# Insoluble proteome of Hsf1-depleted, Msn2/Msn4-deleted versus control anchor-away yeast after 30 min at 37 °C

Yeast lacking MSN2 and MSN4, with Hsf1 removed from the nucleus by rapamycin-induced anchor-away, and control anchor-away cells not given rapamycin were both shifted to 37 °C for 30 min. The insoluble fraction after ultracentrifugation was analysed. Differences can reflect both unequal induction of proteins and unequal aggregation.

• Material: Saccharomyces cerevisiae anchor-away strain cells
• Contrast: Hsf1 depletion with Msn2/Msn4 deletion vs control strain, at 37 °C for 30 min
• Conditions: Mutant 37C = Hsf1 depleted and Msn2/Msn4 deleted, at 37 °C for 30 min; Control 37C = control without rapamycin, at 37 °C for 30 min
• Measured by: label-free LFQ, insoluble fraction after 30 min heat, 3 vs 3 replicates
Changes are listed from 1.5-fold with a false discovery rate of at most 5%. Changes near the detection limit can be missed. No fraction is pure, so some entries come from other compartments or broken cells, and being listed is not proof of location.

Of 3203 proteins compared, 137 were higher and 157 lower in “Mutant 37C” than in “Control 37C”.

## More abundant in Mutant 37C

| gene | protein id | protein name | fold | q |
| --- | --- | --- | --- | --- |
| YHR112C | P38716 | Uncharacterized trans-sulfuration enzyme YHR112C | 11× | 0.001 |
| YKR011C | Q02209 | Uncharacterized protein YKR011C | 8.8× | 0.002 |
| TY2B-GR2/TY2B-F | P0CX64 | Transposon Ty2-GR2 Gag-Pol polyprotein | 6.2× | 0.0005 |
| APL3 | P38065 | AP-2 complex subunit alpha | 6.2× | 0.008 |
| ARO10 | Q06408 | Transaminated amino acid decarboxylase | 4.5× | 3e-06 |
| NSI1 | Q12457 | RNA polymerase I termination factor | 4.4× | 0.002 |
| NGL2 | Q03264 | RNA exonuclease NGL2 | 4.3× | 0.005 |
| GPB1 | Q08886 | Guanine nucleotide-binding protein subunit beta 1 | 4.2× | 0.002 |
| MTD1 | Q02046 | Methylenetetrahydrofolate dehydrogenase [NAD(+)] | 4.1× | 0.002 |
| ADE17 | P38009 | Bifunctional purine biosynthesis protein ADE17 | 3.9× | 2e-05 |
| HSU1 | Q12198 | Homocysteine/cysteine synthase | 3.9× | 0.004 |
| YOL057W | Q08225 | Probable dipeptidyl peptidase 3 | 3.7× | 0.002 |
| UBA4 | P38820 | Adenylyltransferase and sulfurtransferase UBA4 | 3.6× | 0.002 |
| MET17 | P06106 | Homocysteine/cysteine synthase | 3.4× | 1e-05 |
| SQS1 | P53866 | Protein SQS1 | 3.2× | 0.01 |
| CAR1 | P00812 | Arginase | 3.1× | 0.007 |
| TY2B-C | P25384 | Transposon Ty2-C Gag-Pol polyprotein | 3.1× | 1e-05 |
| PSY2 | P40164 | Serine/threonine-protein phosphatase 4 regulatory subunit 3 | 3.1× | 0.02 |
| GSC2 | P40989 | 1,3-beta-glucan synthase component GSC2 | 3.1× | 0.0001 |
| SKT5 | P34226 | Chitin synthase regulator SKT5 | 3.1× | 0.02 |
| RAF1 | Q06891 | Trans-acting factor D | 3.1× | 0.002 |
| MRC1 | P25588 | Mediator of replication checkpoint protein 1 | 3× | 0.009 |
| RNH70 | P53331 | RNA exonuclease 1 | 3× | 0.01 |
| VMA7 | P39111 | V-type proton ATPase subunit F | 3× | 0.03 |
| TRM12 | Q04235 | tRNA wybutosine-synthesizing protein 2 | 3× | 0.009 |
| OTU1 | P43558 | Ubiquitin thioesterase OTU1 | 2.9× | 0.006 |
| TSR4 | P25040 | 20S rRNA accumulation protein 4 | 2.9× | 0.01 |
| MIT1 | P40002 | Transcriptional regulator MIT1 | 2.8× | 0.006 |
| YPL191C | Q08930 | Ubiquitin carboxyl-terminal hydrolase MIY1 | 2.8× | 0.05 |
| YAT1 | P80235 | Putative mitochondrial carnitine O-acetyltransferase | 2.8× | 0.04 |
| RKM1 | Q08961 | Ribosomal lysine N-methyltransferase 1 | 2.8× | 0.02 |
| ARO9 | P38840 | Aromatic amino acid aminotransferase 2 | 2.8× | 0.0001 |
| TY1B-PR1 | P0C2I9 | Transposon Ty1-PR1 Gag-Pol polyprotein | 2.6× | 0.001 |
| NMA2 | P53204 | Nicotinamide/nicotinic acid mononucleotide adenylyltransferase 2 | 2.5× | 0.03 |
| TY2A-C/TY2A-DR3/TY2A-GR2/… | P25383 | Transposon Ty2-C Gag polyprotein | 2.5× | 0.006 |
| FAP7 | Q12055 | Adenylate kinase isoenzyme 6 homolog FAP7 | 2.5× | 0.04 |
| GDE1 | Q02979 | Glycerophosphocholine phosphodiesterase GDE1 | 2.5× | 0.002 |
| PHO84 | P25297 | Inorganic phosphate transporter PHO84 | 2.5× | 0.02 |
| STE11 | P23561 | Serine/threonine-protein kinase STE11 | 2.5× | 0.03 |
| ECM21 | P38167 | Protein ECM21 | 2.5× | 0.04 |
| PDH1 | Q12428 | Probable 2-methylcitrate dehydratase | 2.5× | 0.01 |
| EXG1 | P23776 | Glucan 1,3-beta-glucosidase I/II | 2.5× | 0.0004 |
| REP2 | P03872 | Partitioning protein REP2 | 2.4× | 0.0004 |
| RGA1 | P39083 | Rho-type GTPase-activating protein 1 | 2.4× | 0.03 |
| MET6 | P05694 | 5-methyltetrahydropteroyltriglutamate--homocysteine methyltransferase | 2.4× | 4e-05 |
| RMT2 | Q03305 | Protein arginine N-methyltransferase 2 | 2.4× | 0.002 |
| DCC1 | P25559 | Sister chromatid cohesion protein DCC1 | 2.4× | 0.01 |
| FDC1 | Q03034 | Ferulic acid decarboxylase 1 | 2.4× | 0.003 |
| SED1 | Q01589 | Cell wall protein SED1 | 2.4× | 0.03 |
| HSP150 | P32478 | Cell wall mannoprotein HSP150 | 2.4× | 0.003 |
| URA4 | P20051 | Dihydroorotase | 2.4× | 0.009 |
| DLD3 | P39976 | D-2-hydroxyglutarate--pyruvate transhydrogenase DLD3 | 2.3× | 0.0004 |
| OYE2 | Q03558 | NADPH dehydrogenase 2 | 2.3× | 0.0001 |
| CCA1 | P21269 | CCA tRNA nucleotidyltransferase, mitochondrial | 2.3× | 0.04 |
| SCW4 | P53334 | Probable family 17 glucosidase SCW4 | 2.3× | 0.001 |
| FUI1 | P38196 | Uridine permease | 2.2× | 0.01 |
| PRP22 | P24384 | Pre-mRNA-splicing factor ATP-dependent RNA helicase PRP22 | 2.2× | 0.04 |
| URE2 | P23202 | Transcriptional regulator URE2 | 2.2× | 0.03 |
| SPC25 | P40014 | Kinetochore protein SPC25 | 2.2× | 0.05 |
| NUT2 | Q06213 | Mediator of RNA polymerase II transcription subunit 10 | 2.2× | 0.04 |
| TPK3 | P05986 | cAMP-dependent protein kinase type 3 | 2.2× | 0.04 |
| NBP2 | Q12163 | NAP1-binding protein 2 | 2.2× | 0.04 |
| BEM4 | P39011 | GTPase-GDP dissociation stimulator BEM4 | 2.1× | 0.04 |
| EAF1 | Q06337 | Chromatin modification-related protein EAF1 | 2.1× | 0.05 |
| FAA3 | P39002 | Long-chain-fatty-acid--CoA ligase 3 | 2.1× | 0.02 |
| TRP1 | P00912 | N-(5'-phosphoribosyl)anthranilate isomerase | 2.1× | 0.05 |
| CMK2 | P22517 | Calcium/calmodulin-dependent protein kinase II | 2× | 0.01 |
| GSH1 | P32477 | Glutamate--cysteine ligase | 2× | 0.02 |
| CKI1 | P20485 | Choline kinase | 2× | 0.01 |
| APS3 | P47064 | AP-3 complex subunit sigma | 2× | 0.03 |
| ARG4 | P04076 | Argininosuccinate lyase | 2× | 0.02 |
| SCH9 | P11792 | Serine/threonine-protein kinase SCH9 | 1.9× | 0.05 |
| ADI1 | Q03677 | Acireductone dioxygenase | 1.9× | 0.01 |
| YGL039W | P53183 | Putative uncharacterized oxidoreductase YGL039W | 1.9× | 0.008 |
| CIT2 | P08679 | Citrate synthase, peroxisomal | 1.9× | 0.01 |
| IMD2 | P38697 | Inosine-5'-monophosphate dehydrogenase 2 | 1.9× | 0.002 |
| CLP1 | Q08685 | mRNA cleavage and polyadenylation factor CLP1 | 1.9× | 0.03 |
| YLR179C | Q06252 | Uncharacterized protein YLR179C | 1.9× | 0.03 |
| SQT1 | P35184 | Ribosome assembly protein SQT1 | 1.9× | 0.005 |
| COG2 | P53271 | Conserved oligomeric Golgi complex subunit 2 | 1.9× | 0.02 |
| RXT2 | P38255 | Transcriptional regulatory protein RXT2 | 1.9× | 0.03 |
| PRI1 | P10363 | DNA primase small subunit | 1.9× | 0.01 |
| PHO13 | P19881 | 4-nitrophenylphosphatase | 1.9× | 0.01 |
| LUC7 | Q07508 | Protein LUC7 | 1.9× | 0.02 |
| YHI9 | P38765 | Uncharacterized isomerase YHI9 | 1.9× | 0.03 |
| UBR1 | P19812 | E3 ubiquitin-protein ligase UBR1 | 1.8× | 0.03 |
| ARI1 | P53111 | NADPH-dependent aldehyde reductase ARI1 | 1.8× | 0.02 |
| RPP1A | P05318 | Large ribosomal subunit protein P1A | 1.8× | 0.01 |
| HOM3 | P10869 | Aspartokinase | 1.8× | 0.02 |
| OAC1 | P32332 | Mitochondrial oxaloacetate transport protein | 1.8× | 0.002 |
| WHI3 | P34761 | Protein WHI3 | 1.8× | 0.02 |
| UBP14 | P38237 | Ubiquitin carboxyl-terminal hydrolase 14 | 1.8× | 0.03 |
| MSH6 | Q03834 | DNA mismatch repair protein MSH6 | 1.8× | 0.04 |
| CTR9 | P89105 | RNA polymerase-associated protein CTR9 | 1.8× | 0.02 |
| REP1 | P03871 | Partitioning protein REP1 | 1.8× | 0.01 |
| URA3 | P03962 | Orotidine 5'-phosphate decarboxylase | 1.8× | 0.007 |
| NPT1 | P39683 | Nicotinate phosphoribosyltransferase | 1.7× | 0.01 |
| SPT15 | P13393 | TATA-box-binding protein | 1.7× | 0.03 |
| LIA1 | P47120 | Deoxyhypusine hydroxylase | 1.7× | 0.008 |
| CPA2 | P03965 | Carbamoyl phosphate synthase arginine-specific large chain | 1.7× | 0.006 |
| HIS4 | P00815 | Histidine biosynthesis trifunctional protein | 1.7× | 0.03 |
| BRF1 | P29056 | Transcription factor IIIB 70 kDa subunit | 1.7× | 0.04 |
| YDR115W | Q04598 | Large ribosomal subunit protein bL34m | 1.7× | 0.03 |
| UTH1 | P36135 | Probable secreted beta-glucosidase UTH1 | 1.7× | 0.02 |
| IOC2 | Q12072 | ISWI one complex protein 2 | 1.7× | 0.03 |
| MCM2 | P29469 | DNA replication licensing factor MCM2 | 1.7× | 0.02 |
| SEC28 | P40509 | Coatomer subunit epsilon | 1.7× | 0.005 |
| HIS1 | P00498 | ATP phosphoribosyltransferase | 1.6× | 0.003 |
| BBC1 | P47068 | Myosin tail region-interacting protein MTI1 | 1.6× | 0.04 |
| CAR2 | P07991 | Ornithine aminotransferase | 1.6× | 0.01 |
| WHI4 | Q07655 | Protein WHI4 | 1.6× | 0.02 |
| GPP1 | P41277 | Glycerol-1-phosphate phosphohydrolase 1 | 1.6× | 0.006 |
| BAT2 | P47176 | Branched-chain-amino-acid aminotransferase, cytosolic | 1.6× | 0.01 |
| ARO1 | P08566 | Pentafunctional AROM polypeptide | 1.6× | 0.002 |
| SEC53 | P07283 | Phosphomannomutase | 1.6× | 0.02 |
| HRI1 | Q05905 | Protein HRI1 | 1.6× | 0.01 |
| MCD4 | P36051 | GPI ethanolamine phosphate transferase 1 | 1.6× | 0.03 |
| MSN5 | P52918 | Protein MSN5 | 1.6× | 0.02 |
| TRP5 | P00931 | Tryptophan synthase | 1.6× | 0.008 |
| HHT1 | P61830 | Histone H3 | 1.6× | 0.008 |
| YHB1 | P39676 | Flavohemoprotein | 1.6× | 0.007 |
| VTC3 | Q02725 | Vacuolar transporter chaperone 3 complex subunit 3 | 1.6× | 0.02 |
| MCM6 | P53091 | DNA replication licensing factor MCM6 | 1.6× | 0.04 |
| ARO4 | P32449 | Phospho-2-dehydro-3-deoxyheptonate aldolase, tyrosine-inhibited | 1.6× | 0.01 |
| TKL1 | P23254 | Transketolase 1 | 1.6× | 0.01 |
| SHE2 | P36068 | SWI5-dependent HO expression protein 2 | 1.5× | 0.04 |
| LEU1 | P07264 | 3-isopropylmalate dehydratase | 1.5× | 0.02 |
| YIL108W | P40483 | Putative zinc metalloproteinase YIL108W | 1.5× | 0.02 |
| ARO8 | P53090 | Aromatic/aminoadipate aminotransferase 1 | 1.5× | 0.01 |
| ADE6 | P38972 | Phosphoribosylformylglycinamidine synthase | 1.5× | 0.007 |
| ARO2 | P28777 | Chorismate synthase ARO2 | 1.5× | 0.01 |
| DUG1 | P43616 | Cys-Gly metallodipeptidase DUG1 | 1.5× | 0.01 |
| RNR2 | P09938 | Ribonucleoside-diphosphate reductase small chain 1 | 1.5× | 0.01 |
| SNF2 | P22082 | Transcription regulatory protein SNF2 | 1.5× | 0.05 |
| EMW1 | P42842 | Essential for maintenance of the cell wall protein 1 | 1.5× | 0.01 |

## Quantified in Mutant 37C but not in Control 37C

| gene | protein id | description | replicates detected |
| --- | --- | --- | --- |
| FIG4 | P42837 | Polyphosphoinositide phosphatase | 3/3 |
| YNL190W | P53872 | Hydrophilin YNL190W | 3/3 |

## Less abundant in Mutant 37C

| gene name | protein id | protein | fold | q |
| --- | --- | --- | --- | --- |
| ALD3 | P54114 | Aldehyde dehydrogenase [NAD(P)+] 2 | 650× | 4e-05 |
| GPH1 | P06738 | Glycogen phosphorylase | 370× | 5e-08 |
| SSA4 | P22202 | Heat shock protein SSA4 | 130× | 6e-06 |
| GSY2 | P27472 | Glycogen [starch] synthase isoform 2 | 120× | 4e-07 |
| MSC1 | Q03104 | Meiotic sister chromatid recombination protein 1 | 120× | 9e-06 |
| RTN2 | Q12443 | Reticulon-like protein 2 | 94× | 2e-05 |
| PGM2 | P37012 | Phosphoglucomutase 2 | 79× | 3e-06 |
| HXK1 | P04806 | Hexokinase-1 | 77× | 4e-07 |
| TFS1 | P14306 | Carboxypeptidase Y inhibitor | 48× | 6e-06 |
| GAD1 | Q04792 | Glutamate decarboxylase | 42× | 3e-06 |
| AIM17 | P23180 | Probable oxidoreductase AIM17 | 35× | 2e-05 |
| HSP78 | P33416 | Heat shock protein 78, mitochondrial | 21× | 9e-06 |
| HSP104 | P31539 | Heat shock protein 104 | 16× | 5e-08 |
| HSP42 | Q12329 | Heat shock protein 42 | 15× | 7e-07 |
| SSE2 | P32590 | Heat shock protein homolog SSE2 | 13× | 0.0004 |
| NNR2 | P36059 | ATP-dependent (S)-NAD(P)H-hydrate dehydratase | 13× | 0.0001 |
| PIC2 | P40035 | Mitochondrial phosphate carrier protein 2 | 10× | 2e-05 |
| TPO4 | Q12256 | Polyamine transporter 4 | 8× | 0.0001 |
| GLK1 | P17709 | Glucokinase-1 | 7.5× | 1e-06 |
| PNC1 | P53184 | Nicotinamidase | 7.1× | 3e-05 |
| TPS1 | Q00764 | Alpha,alpha-trehalose-phosphate synthase [UDP-forming] 56 kDa subunit | 7.1× | 5e-06 |
| YGP1 | P38616 | Protein YGP1 | 6.5× | 4e-05 |
| TKL2 | P33315 | Transketolase 2 | 6.4× | 0.002 |
| RNY1 | Q02933 | Ribonuclease T2-like | 6.4× | 0.001 |
| HSP82 | P02829 | ATP-dependent molecular chaperone HSP82 | 5.6× | 3e-05 |
| TDH1 | P00360 | Glyceraldehyde-3-phosphate dehydrogenase 1 | 5.6× | 4e-06 |
| HXT7/HXT6 | P39004 | High-affinity hexose transporter HXT7 | 5.6× | 3e-06 |
| ALD4 | P46367 | Potassium-activated aldehyde dehydrogenase, mitochondrial | 5.5× | 4e-06 |
| GOR1 | P53839 | Glyoxylate reductase 1 | 5.4× | 2e-05 |
| HSP26 | P15992 | Heat shock protein 26 | 5.1× | 6e-07 |
| GRE3 | P38715 | NADPH-dependent aldose reductase GRE3 | 5× | 3e-06 |
| YJR096W | P47137 | Uncharacterized oxidoreductase YJR096W | 5× | 0.03 |
| TMC1 | Q08422 | AN1-type zinc finger protein TMC1 | 4.8× | 0.001 |
| TPS2 | P31688 | Trehalose-phosphatase | 4.7× | 2e-06 |
| HSP31 | Q04432 | Glutathione-independent glyoxalase HSP31 | 4.7× | 0.004 |
| PNS1 | Q12412 | Protein PNS1 | 4.3× | 0.0001 |
| HXT5 | P38695 | Probable glucose transporter HXT5 | 4× | 0.0001 |
| AHP1 | P38013 | Peroxiredoxin AHP1 | 3.9× | 0.0001 |
| NTH1 | P32356 | Cytosolic neutral trehalase | 3.8× | 1e-05 |
| GRX2 | P17695 | Glutaredoxin-2 | 3.6× | 6e-05 |
| UGP1 | P32861 | UTP--glucose-1-phosphate uridylyltransferase | 3.2× | 5e-06 |
| LSP1 | Q12230 | Sphingolipid long chain base-responsive protein LSP1 | 3.2× | 7e-06 |
| PRX1 | P34227 | Peroxiredoxin PRX1, mitochondrial | 3.1× | 0.0001 |
| HSP10 | P38910 | 10 kDa heat shock protein, mitochondrial | 3.1× | 0.0002 |
| AMS1 | P22855 | Alpha-mannosidase | 3× | 0.001 |
| OM45 | P16547 | Mitochondrial outer membrane protein OM45 | 3× | 4e-05 |
| PYK2 | P52489 | Pyruvate kinase 2 | 3× | 0.008 |
| SSA1 | P10591 | Heat shock protein SSA1 | 3× | 6e-06 |
| YNL208W | P40159 | Uncharacterized protein YNL208W | 2.9× | 0.0003 |
| YCR061W | P25639 | Uncharacterized membrane protein YCR061W | 2.9× | 0.02 |
| NQM1 | P53228 | Transaldolase NQM1 | 2.8× | 0.002 |
| HSP60 | P19882 | Heat shock protein 60, mitochondrial | 2.8× | 1e-05 |
| AIM19 | P40502 | Altered inheritance of mitochondria protein 19, mitochondrial | 2.8× | 0.007 |
| CPR6 | P53691 | Peptidyl-prolyl cis-trans isomerase CPR6 | 2.8× | 0.0005 |
| YHR097C | P38809 | Uncharacterized protein YHR097C | 2.7× | 0.004 |
| SOD1 | P00445 | Superoxide dismutase [Cu-Zn] | 2.7× | 0.002 |
| APE1 | P14904 | Vacuolar aminopeptidase 1 | 2.6× | 0.01 |
| STI1 | P15705 | Heat shock protein STI1 | 2.5× | 8e-05 |
| YKL091C | P33324 | CRAL-TRIO domain-containing protein YKL091C | 2.5× | 0.008 |
| AHA1 | Q12449 | Hsp90 co-chaperone AHA1 | 2.5× | 0.0001 |
| PIN3 | Q06449 | [PSI+] inducibility protein 3 | 2.5× | 0.004 |
| COS8 | P38723 | Protein COS8 | 2.5× | 0.02 |
| FRE4 | P53746 | Ferric reductase transmembrane component 4 | 2.4× | 0.05 |
| DCS1 | Q06151 | m7GpppX diphosphatase | 2.4× | 0.005 |
| YGR130C | P53278 | Uncharacterized protein YGR130C | 2.4× | 0.0002 |
| YOP1 | Q12402 | Protein YOP1 | 2.3× | 0.0002 |
| CPR5 | P35176 | Peptidyl-prolyl cis-trans isomerase D | 2.3× | 0.005 |
| HXT4 | P32467 | Low-affinity glucose transporter HXT4 | 2.3× | 0.005 |
| RAS2 | P01120 | Ras-like protein 2 | 2.3× | 6e-05 |
| HSC82 | P15108 | ATP-dependent molecular chaperone HSC82 | 2.2× | 0.0001 |
| ZPR1 | P53303 | Zinc finger chaperone ZPR1 | 2.2× | 0.0002 |
| POM33 | Q12164 | Pore membrane protein of 33 kDa | 2.2× | 0.0003 |
| ATG33 | Q06485 | Autophagy-related protein 33 | 2.2× | 0.002 |
| MBF1 | O14467 | Multiprotein-bridging factor 1 | 2.2× | 0.0002 |
| EIS1 | Q05050 | Eisosome protein 1 | 2.2× | 0.0001 |
| MCR1 | P36060 | NADH-cytochrome b5 reductase 2 | 2.2× | 0.0004 |
| END3 | P39013 | Actin cytoskeleton-regulatory complex protein END3 | 2.2× | 0.02 |
| TPS3 | P38426 | Trehalose synthase complex regulatory subunit TPS3 | 2.2× | 0.0005 |
| OPI3 | P05375 | Phosphatidyl-N-methylethanolamine N-methyltransferase | 2.1× | 0.03 |
| SSC1 | P0CS90 | Import motor subunit, mitochondrial | 2.1× | 9e-05 |
| PRM8/PRM9 | P53174 | Pheromone-regulated membrane protein 8 | 2.1× | 0.007 |
| YNL134C | P53912 | Uncharacterized protein YNL134C | 2.1× | 0.004 |
| YKL100C | P34248 | Probable intramembrane protease YKL100C | 2.1× | 0.003 |
| YRO2 | P38079 | Protein YRO2 | 2× | 0.0005 |
| CLC1 | P17891 | Clathrin light chain | 2× | 0.02 |
| CCP1 | P00431 | Cytochrome c peroxidase, mitochondrial | 2× | 0.009 |
| PST1 | Q12355 | Cell wall mannoprotein PST1 | 2× | 0.04 |
| TOA1 | P32773 | Transcription initiation factor IIA large subunit | 2× | 0.04 |
| MDH1 | P17505 | Malate dehydrogenase, mitochondrial | 2× | 0.001 |
| SOD2 | P00447 | Superoxide dismutase [Mn], mitochondrial | 2× | 0.01 |
| GDB1 | Q06625 | Glycogen debranching enzyme | 2× | 0.0003 |
| MDG1 | P53885 | Signal transduction protein MDG1 | 2× | 0.03 |
| RFS1 | P38234 | Protein RFS1 | 2× | 0.006 |
| BMH2 | P34730 | Protein BMH2 | 1.9× | 0.007 |
| FES1 | P38260 | Hsp70 nucleotide exchange factor FES1 | 1.9× | 0.005 |
| ETR1 | P38071 | Enoyl-[acyl-carrier-protein] reductase, mitochondrial | 1.9× | 0.001 |
| SFK1 | P35735 | Protein SFK1 | 1.9× | 0.01 |
| NVJ1 | P38881 | Nucleus-vacuole junction protein 1 | 1.9× | 0.02 |
| YET3 | Q07451 | Endoplasmic reticulum transmembrane protein 3 | 1.9× | 0.008 |
| YLR257W | Q06146 | Uncharacterized protein YLR257W | 1.9× | 0.03 |
| YBR287W | P38355 | Uncharacterized transporter YBR287W | 1.9× | 0.02 |
| DEF1 | P35732 | RNA polymerase II degradation factor 1 | 1.9× | 0.02 |
| ADH2 | P00331 | Alcohol dehydrogenase 2 | 1.9× | 0.03 |
| AYR1 | P40471 | NADPH-dependent 1-acyldihydroxyacetone phosphate reductase | 1.8× | 0.001 |
| UIP4 | Q08926 | ULP1-interacting protein 4 | 1.8× | 0.02 |
| YNL115C | P53925 | Uncharacterized vacuolar membrane protein YNL115C | 1.8× | 0.01 |
| YIM1 | P28625 | Protein YIM1 | 1.7× | 0.004 |
| NCR1 | Q12200 | NPC intracellular sterol transporter 1-related protein 1 | 1.7× | 0.03 |
| ARA1 | P38115 | D-arabinose dehydrogenase [NAD(P)+] heavy chain | 1.7× | 0.01 |
| NCE102 | Q12207 | Non-classical export protein 2 | 1.7× | 0.002 |
| MHP1 | P43638 | MAP-homologous protein 1 | 1.7× | 0.04 |
| SIS1 | P25294 | Protein SIS1 | 1.7× | 0.001 |
| YNK1 | P36010 | Nucleoside diphosphate kinase | 1.7× | 0.01 |
| MDJ1 | P35191 | DnaJ homolog 1, mitochondrial | 1.7× | 0.006 |
| CBP4 | P37267 | Assembly factor CBP4 | 1.7× | 0.04 |
| CUZ1 | P53899 | CDC48-associated ubiquitin-like/zinc finger protein 1 | 1.7× | 0.05 |
| SCT1 | P32784 | Glycerol-3-phosphate O-acyltransferase 1 | 1.7× | 0.003 |
| SSE1 | P32589 | Heat shock protein homolog SSE1 | 1.7× | 0.001 |
| FCY1 | Q12178 | Cytosine deaminase | 1.7× | 0.02 |
| HFD1 | Q04458 | Fatty aldehyde dehydrogenase HFD1 | 1.6× | 0.004 |
| NVJ2 | Q06833 | Nucleus-vacuole junction protein 2 | 1.6× | 0.007 |
| APE3 | P37302 | Aminopeptidase Y | 1.6× | 0.003 |
| ERO1 | Q03103 | Endoplasmic oxidoreductin-1 | 1.6× | 0.004 |
| POR1 | P04840 | Non-selective voltage-gated ion channel 1 | 1.6× | 0.004 |
| OM14 | P38325 | Mitochondrial outer membrane protein OM14 | 1.6× | 0.03 |
| PEP4 | P07267 | Saccharopepsin | 1.6× | 0.007 |
| BAP2 | P38084 | Leu/Val/Ile amino-acid permease | 1.6× | 0.01 |
| LAT1 | P12695 | Dihydrolipoyllysine-residue acetyltransferase component of pyruvate dehydrogenase complex, mitochondrial | 1.6× | 0.001 |
| KGD2 | P19262 | Dihydrolipoyllysine-residue succinyltransferase component of 2-oxoglutarate dehydrogenase complex, mitochondrial | 1.6× | 0.02 |
| PGK1 | P00560 | Phosphoglycerate kinase | 1.6× | 0.03 |
| THO1 | P40040 | Protein THO1 | 1.6× | 0.02 |
| GUT2 | P32191 | Glycerol-3-phosphate dehydrogenase, mitochondrial | 1.6× | 0.01 |
| CPR1 | P14832 | Peptidyl-prolyl cis-trans isomerase | 1.6× | 0.02 |
| RSN1 | Q03516 | Uncharacterized protein RSN1 | 1.6× | 0.007 |
| BMH1 | P29311 | Protein BMH1 | 1.6× | 0.03 |
| PET10 | P36139 | Protein PET10 | 1.5× | 0.005 |
| PST2 | Q12335 | Protoplast secreted protein 2 | 1.5× | 0.004 |
| YET1 | P35723 | Endoplasmic reticulum transmembrane protein 1 | 1.5× | 0.03 |
| HXT2 | P23585 | High-affinity glucose transporter HXT2 | 1.5× | 0.003 |
| CRP1 | P38845 | Cruciform DNA-recognizing protein 1 | 1.5× | 0.04 |
| YPK9 | Q12697 | Vacuolar cation-transporting ATPase YPK9 | 1.5× | 0.03 |
| PAN1 | P32521 | Actin cytoskeleton-regulatory complex protein PAN1 | 1.5× | 0.01 |
| GRX1 | P25373 | Glutaredoxin-1 | 1.5× | 0.02 |
| SSA2 | P10592 | Heat shock protein SSA2 | 1.5× | 0.002 |

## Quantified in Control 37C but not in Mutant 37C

| gene name | accession | description | replicates detected |
| --- | --- | --- | --- |
| HSP12 | P22943 | 12 kDa heat shock protein | 3/3 |
| FMP45 | Q07651 | SUR7 family protein FMP45 | 3/3 |
| CTT1 | P06115 | Catalase T | 3/3 |
| HBT1 | Q07653 | Protein HBT1 | 3/3 |
| SOL4 | P53315 | 6-phosphogluconolactonase 4 | 3/3 |
| YMR196W | Q04336 | Uncharacterized protein YMR196W | 3/3 |
| HSP30 | P25619 | 30 kDa heat shock protein | 3/3 |
| YNR034W-A | Q3E841 | Uncharacterized protein YNR034W-A | 3/3 |
| CYC7 | P00045 | Cytochrome c isoform 2 | 3/3 |
| YNL194C | P40169 | Uncharacterized plasma membrane protein YNL194C | 3/3 |
| RGI1 | P40043 | Respiratory growth induced protein 1 | 3/3 |
| RTC3 | P38804 | Restriction of telomere capping protein 3 | 3/3 |
| TMA10 | Q06177 | Translation machinery-associated protein 10 | 3/3 |

The mutant has much less of many heat-induced proteins: ALD3, GPH1, SSA4, GSY2, HSP104, HSP42 and HSP82 are strongly lower, and HSP12, CTT1 and HSP30 were not detected. Among proteins higher in the mutant are sulfur amino acid enzymes (MET17, HSU1, YHR112C) and Ty2 retrotransposon polyproteins.